== Escherichia coli Protein NrdI (nrdI) ==

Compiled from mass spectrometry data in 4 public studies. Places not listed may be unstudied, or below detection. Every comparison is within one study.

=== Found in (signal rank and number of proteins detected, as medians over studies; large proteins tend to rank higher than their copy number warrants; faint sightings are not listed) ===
* cultured cells; #1400 of 2500 (2 studies, 1100 to 1600)

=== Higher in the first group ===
* fur ryhB double deletion vs wild type, aerobic growth, in uropathogenic Escherichia coli CFT073 cells grown in MOPS glucose minimal medium: 3.5× (n=3)
* aerobic vs anaerobic growth, wild type, in Escherichia coli K-12 MG1655 cells grown in MOPS glucose minimal medium: 2.6× (n=3)
* sdsR deletion vs wild type, in Escherichia coli K-12 MG1655 cells grown in Gutnick minimal medium and nitrogen-starved for 24 h: 3.5× (n=3)

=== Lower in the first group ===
* valine added vs no addition, editing-deficient IleRS, in Escherichia coli K-12 cells: quantified only in ed blank (n=4)
* norvaline added vs no addition, editing-deficient IleRS, in Escherichia coli K-12 cells: quantified only in ed blank (n=4)
* aerobic vs anaerobic growth, wild type, in uropathogenic Escherichia coli CFT073 cells grown in MOPS glucose minimal medium: 1.8× (n=3)
* hfq deletion vs wild type, in Escherichia coli K-12 MG1655 cells grown in Gutnick minimal medium and nitrogen-starved for 24 h: 2.1× (n=3)